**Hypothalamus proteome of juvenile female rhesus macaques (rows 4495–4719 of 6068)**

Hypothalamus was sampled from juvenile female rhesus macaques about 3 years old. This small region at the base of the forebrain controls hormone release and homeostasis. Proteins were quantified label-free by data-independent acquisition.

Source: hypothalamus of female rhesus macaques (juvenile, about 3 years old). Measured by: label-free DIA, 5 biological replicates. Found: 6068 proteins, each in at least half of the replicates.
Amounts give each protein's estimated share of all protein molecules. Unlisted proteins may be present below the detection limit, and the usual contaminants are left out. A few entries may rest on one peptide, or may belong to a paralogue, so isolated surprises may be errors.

id	description	abundance (ppm)	found in
H9FWB0		4.6	5/5
SKIC3	Superkiller complex protein 3	4.6	5/5
TOMM40L	Translocase of outer mitochondrial membrane 40 like	4.6	5/5
ADCY9	Adenylate cyclase type 9	4.6	4/5
GDAP2	Ganglioside-induced differentiation-associated protein 2	4.6	5/5
F7H239		4.6	5/5
LOC114669765	Sulfotransferase	4.6	5/5
ARRB2	Beta-arrestin-2	4.6	5/5
HCFC1	Host cell factor 1	4.6	5/5
RDH5	Biogenesis of lysosome-related organelles complex 1 subunit 1	4.6	5/5
PTP4A2	protein-tyrosine-phosphatase	4.6	5/5
PRKAB2	5'-AMP-activated protein kinase subunit beta-2	4.6	5/5
A0A1D5QX22		4.6	5/5
A0A1D5Q4D0		4.6	5/5
GRAMD1A	GRAM domain containing 1A	4.6	4/5
PPFIBP2	PPFIA binding protein 2	4.6	5/5
A0A1D5QKB4		4.6	4/5
AKAP1	A-kinase anchor protein 1, mitochondrial	4.6	5/5
GRIN2B	Glutamate receptor	4.6	4/5
WDR45	WD repeat domain phosphoinositide-interacting protein 4	4.6	5/5
EGK_18195	DDHD domain-containing protein	4.6	5/5
RPIA	Ribose-5-phosphate isomerase	4.6	5/5
GRM1	Metabotropic glutamate receptor 1	4.6	5/5
F6RYI5		4.6	4/5
AS3MT	Arsenite methyltransferase	4.6	5/5
EGK_13950	ELK domain-containing protein	4.6	5/5
RGS17	Regulator of G protein signaling 17	4.6	4/5
A0A1D5QZ11		4.6	4/5
C9	Complement component C9	4.6	5/5
A0A1D5QJY8		4.6	5/5
A0A1D5QEG7		4.6	4/5
GOSR1	Golgi SNAP receptor complex member 1	4.6	5/5
EGK_13417	Sorting nexin-8	4.6	4/5
A0A1D5Q9K2		4.6	5/5
SPNS1	Protein spinster homolog 1	4.6	4/5
TCERG1	Transcription elongation regulator 1	4.6	4/5
ITGB2	Integrin beta	4.6	5/5
NELL2	Protein kinase C-binding protein NELL2	4.6	4/5
ITPKB	Kinase	4.6	5/5
PPP1R14C	Protein phosphatase 1 regulatory subunit 14	4.6	4/5
CNTNAP4	Contactin-associated protein-like 4 isoform 1	4.6	4/5
SMCHD1	Structural maintenance of chromosomes flexible hinge domain-containing protein 1	4.6	5/5
OCLN	Occludin	4.6	3/5
EGK_19037	RPE-spondin	4.5	5/5
SLC35F6	Solute carrier family 35 member F6	4.5	5/5
EGK_04242	Serine/threonine-protein kinase TAO3	4.5	5/5
KLHDC4	Kelch domain containing 4	4.5	5/5
KIAA1217	KIAA1217	4.5	5/5
NF2	NF2, moesin-ezrin-radixin like (MERLIN) tumor suppressor	4.5	5/5
TMCC3	Transmembrane and coiled-coil domain family 3	4.5	5/5
A0A1D5Q043		4.5	4/5
EGK_00358	Leucine zipper protein 1	4.5	5/5
A0A1D5Q086	Cap binding complex dependent translation initiation factor	4.5	5/5
TMEM199	Transmembrane protein 199	4.5	5/5
ZER1	Protein zer-1 homolog	4.5	5/5
ALOX15	Arachidonate 15-lipoxygenase	4.5	4/5
OAS2	2'-5' oligoadenylate synthase	4.5	4/5
NLGN1	Neuroligin-1	4.5	4/5
EGK_18828	Purine-rich element-binding protein gamma	4.5	5/5
ADCY1	Adenylate cyclase type 1	4.5	4/5
A0A1D5QJQ3		4.5	5/5
A0A1D5RGV4		4.5	5/5
A0A1D5QIR6		4.5	5/5
EML4	Echinoderm microtubule-associated protein-like 4	4.5	5/5
SEC11C	Signal peptidase complex catalytic subunit SEC11	4.5	5/5
A0A1D5R8X9		4.5	4/5
A0A1D5R6Y2		4.5	5/5
CASC4	Protein GOLM2	4.5	5/5
THUMPD1	THUMP domain-containing protein 1	4.5	5/5
BECN1	Beclin-1	4.5	5/5
ACP6	Lysophosphatidic acid phosphatase type 6	4.5	4/5
ORM1	Alpha-1-acid glycoprotein	4.5	5/5
FBXO42	F-box protein 42	4.5	4/5
TMEM70	Transmembrane protein 70	4.5	5/5
WDR83OS	Alpha-mannosidase	4.5	5/5
MRPL14	Large ribosomal subunit protein uL14m	4.5	4/5
CNNM3	Metal transporter	4.5	4/5
LARS2	leucine--tRNA ligase	4.5	4/5
MARS2	Methionine--tRNA ligase, mitochondrial	4.5	5/5
A0A1D5QPH9		4.5	4/5
ACE	Angiotensin-converting enzyme	4.5	5/5
CACNA1E	Voltage-dependent R-type calcium channel subunit alpha	4.5	5/5
TSPYL5	Testis-specific Y-encoded-like protein 5	4.5	4/5
ALS2	Alsin Rho guanine nucleotide exchange factor ALS2	4.4	5/5
CARNS1	Carnosine synthase 1	4.4	5/5
A0A1D5RKQ4		4.4	5/5
A0A1D5RC87	TXLNGX	4.4	4/5
GANC	Glucosidase alpha, neutral C	4.4	5/5
EGK_09171	Sacsin	4.4	5/5
DOCK10	Dedicator of cytokinesis 10	4.4	5/5
VPS39	VPS39 subunit of HOPS complex	4.4	5/5
EGK_06896	Interleukin-18	4.4	5/5
NGLY1	Peptide-N(4)-(N-acetyl-beta-glucosaminyl)asparagine amidase	4.4	5/5
TFB1M	rRNA adenine N(6)-methyltransferase	4.4	5/5
VASP	Vasodilator stimulated phosphoprotein	4.4	4/5
ALG9	Mannosyltransferase	4.4	4/5
PDLIM4	PDZ and LIM domain protein 4	4.4	5/5
KIT	Mast/stem cell growth factor receptor	4.4	4/5
ELMOD1	ELMO domain containing 1	4.4	4/5
CSTF2	Cleavage stimulation factor subunit 2	4.4	5/5
TRAPPC2	Trafficking protein particle complex subunit 2	4.4	5/5
NECTIN2	Nectin cell adhesion molecule 2	4.4	5/5
HLCS	Biotin--protein ligase	4.4	5/5
CHD4	Chromodomain-helicase-DNA-binding protein 4	4.4	5/5
NDUFAF5	Arginine-hydroxylase NDUFAF5, mitochondrial	4.4	4/5
AVEN	Apoptosis and caspase activation inhibitor	4.4	4/5
CTSZ	Cathepsin Z	4.4	5/5
F7HM20		4.4	5/5
A0A1D5QRP7		4.4	4/5
F6Q7J4		4.4	4/5
EGK_11415	Phosphatidate cytidylyltransferase, mitochondrial	4.4	4/5
EGK_17051	Family with sequence similarity 114 member A2	4.4	5/5
CDH24	Cadherin-24	4.4	4/5
EGK_11593	Dedicator of cytokinesis 3	4.4	5/5
EGK_00472	Protein 4.1	4.4	5/5
LUC7L	LUC7 like	4.4	4/5
ATG2B	Autophagy related 2B	4.4	5/5
SULT1C4	Sulfotransferase	4.4	5/5
PDZD11	PDZ domain-containing protein 11	4.4	5/5
RNLS	Renalase, FAD dependent amine oxidase	4.4	5/5
DES	Desmin	4.4	5/5
F7HQD3		4.4	5/5
RAB9B	small monomeric GTPase	4.4	5/5
PLCH2	Phosphoinositide phospholipase C	4.4	5/5
TIMP2	Metalloproteinase inhibitor 2	4.4	4/5
DHX36	ATP-dependent DNA/RNA helicase DHX36	4.4	5/5
BTN3A3	RING-type E3 ubiquitin transferase	4.3	5/5
USP32	Ubiquitin carboxyl-terminal hydrolase 32	4.3	5/5
F6ST84		4.3	5/5
EGK_08271	Smith-Magenis syndrome chromosomal region candidate gene 8 protein	4.3	4/5
A0A1D5QUI3		4.3	4/5
SDCBP	Syndecan binding protein	4.3	4/5
HEBP2	Heme-binding protein 2	4.3	5/5
MCFD2	Multiple coagulation factor deficiency 2, ER cargo receptor complex subunit	4.3	4/5
F6Z2X9		4.3	4/5
SLC33A1	Acetyl-coenzyme A transporter 1	4.3	4/5
B3GAT3	Galactosylgalactosylxylosylprotein 3-beta-glucuronosyltransferase	4.3	4/5
ALDH3A1	Aldehyde dehydrogenase	4.3	3/5
FBXO21	F-box protein 21	4.3	5/5
ZCCHC3	Zinc finger CCHC-type containing 3	4.3	5/5
MERTK	Tyrosine-protein kinase Mer	4.3	4/5
MRPL23	Large ribosomal subunit protein uL23m	4.3	4/5
NR2C2AP	Nuclear receptor 2C2-associated protein	4.3	5/5
CDH18	Cadherin 18	4.3	4/5
F7GYP6		4.3	5/5
NUP43	Nucleoporin 43	4.3	5/5
ARMCX1	Armadillo repeat containing X-linked 1	4.3	4/5
ABHD13	Protein ABHD13	4.3	5/5
RHCG	Ammonium transporter Rh type C	4.3	5/5
EGK_13890	D-ribitol-5-phosphate cytidylyltransferase	4.3	5/5
NDUFAF8	NADH:ubiquinone oxidoreductase complex assembly factor 8	4.3	5/5
GID8	GID complex subunit 8 homolog	4.3	4/5
SMARCA2	SWI/SNF related, matrix associated, actin dependent regulator of chromatin, subfamily a, member 2	4.3	5/5
F7GI31		4.3	4/5
A0A1D5R8L6		4.3	4/5
A0A1D5QGJ3		4.3	5/5
TIA1	TIA1 cytotoxic granule associated RNA binding protein	4.3	4/5
GEMIN5	Gem-associated protein 5	4.3	5/5
SCN8A	Sodium channel protein	4.3	5/5
SCYL1	N-terminal kinase-like protein	4.3	5/5
F6YYX4		4.3	5/5
FLYWCH2	FLYWCH family member 2	4.3	4/5
FITM2	Fat storage-inducing transmembrane protein 2	4.3	5/5
EGK_00954	DBIRD complex subunit ZNF326	4.3	5/5
EGK_16896	Cell division cycle protein 23 homolog	4.3	4/5
A0A1D5QFW4		4.3	5/5
HSPB6	Heat shock protein beta-6	4.3	5/5
LDAH	Lipid droplet-associated hydrolase	4.3	5/5
F6W8T6		4.3	5/5
PLD2	Phospholipase	4.3	5/5
A0A1D5R8S3		4.3	5/5
DHCR24	Delta(24)-sterol reductase	4.3	5/5
LAMA4	Laminin subunit alpha-4	4.3	5/5
SNX15	Sorting nexin-15	4.3	5/5
LMTK3	non-specific serine/threonine protein kinase	4.3	4/5
EGK_18436	Protein sel-1 homolog 1	4.2	5/5
RTN4R	Reticulon 4 receptor	4.2	4/5
NAA20	N-alpha-acetyltransferase 20	4.2	5/5
SLC30A10	Solute carrier family 30 member 10	4.2	4/5
A0A1D5QW19		4.2	4/5
WASHC5	WASH complex subunit 5	4.2	5/5
HMGA1	High mobility group protein HMG-I/HMG-Y	4.2	3/5
EGK_07132	39S ribosomal protein L41, mitochondrial	4.2	4/5
VPS41	Vacuolar protein sorting-associated protein 41 homolog	4.2	5/5
UPF3B	UPF3B regulator of nonsense mediated mRNA decay	4.2	5/5
LPGAT1	Lysophosphatidylglycerol acyltransferase 1	4.2	5/5
BAD	BCL2 associated agonist of cell death	4.2	4/5
RB1CC1	RB1-inducible coiled-coil protein 1	4.2	5/5
A0A1D5RA99		4.2	4/5
F11R	Junctional adhesion molecule A	4.2	5/5
SERGEF	Secretion-regulating guanine nucleotide exchange factor	4.2	5/5
CAV2	Caveolin	4.2	5/5
FAM107A	Actin-associated protein FAM107A	4.2	5/5
F7HQM6		4.2	5/5
CYSTM1	Cysteine-rich and transmembrane domain-containing protein 1	4.2	5/5
SNRPB2	Small nuclear ribonucleoprotein polypeptide B2	4.2	4/5
LGI2	Leucine-rich repeat LGI family member 2	4.2	5/5
RNF214	RING finger protein 214	4.2	5/5
EGK_12206	LIM zinc-binding domain-containing protein	4.2	5/5
C6orf154	Leucine-rich repeat-containing protein 73	4.2	4/5
CDH20	Cadherin-20	4.2	5/5
DISP2	Protein dispatched homolog 2	4.2	4/5
F7DPV1		4.2	5/5
ARSB	Arylsulfatase B	4.2	5/5
SGCE	Epsilon-sarcoglycan	4.2	3/5
EGK_01036	G-protein-signaling modulator 2	4.2	5/5
PTK2	Focal adhesion kinase 1	4.2	5/5
SASH1	SAM and SH3 domain-containing protein 1	4.2	5/5
KCMF1	E3 ubiquitin-protein ligase KCMF1	4.2	5/5
A0A1D5QFS1		4.2	4/5
A0A1D5QY21		4.2	5/5
EGK_11636	Aminomethyltransferase	4.2	5/5
EGK_04344	Acetoacetyl-CoA synthetase	4.2	5/5
FBP1	Fructose-1,6-bisphosphatase 1	4.2	5/5
A0A1D5QKS0		4.2	5/5
GTF2A1	Ral transcription factor IIA subunit 1	4.2	5/5
A0A1D5QG13		4.2	5/5
SMPD1	Sphingomyelin phosphodiesterase	4.2	5/5
ISLR2	Immunoglobulin superfamily containing leucine-rich repeat protein 2	4.2	5/5
MIPEP	Mitochondrial intermediate peptidase	4.2	4/5
PTDSS1	Phosphatidylserine synthase	4.2	5/5
ABHD17B	Alpha/beta hydrolase domain-containing protein 17B	4.1	4/5
EGK_14004	DUF4097 domain-containing protein	4.1	5/5
CBX5	Chromobox 5	4.1	5/5
F6T4U1		4.1	5/5